== Os12g0264500, 3-hydroxyisobutyryl-CoA hydrolase in Oryza sativa ==

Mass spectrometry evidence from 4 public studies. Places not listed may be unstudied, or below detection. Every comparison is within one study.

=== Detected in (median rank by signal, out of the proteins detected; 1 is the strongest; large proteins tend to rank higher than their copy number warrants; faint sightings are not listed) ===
leaf [no. 2000 of 7500 (3 studies, 1000 to 2500)]
shoot (Oryza sativa with Rhizoctonia solani) [no. 1700 of 4300 (1 study)]
shoot [no. 2000 of 4300 (1 study)]

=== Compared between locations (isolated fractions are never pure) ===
Oryza sativa | seed vs leaf | 4.9× lower (n=3)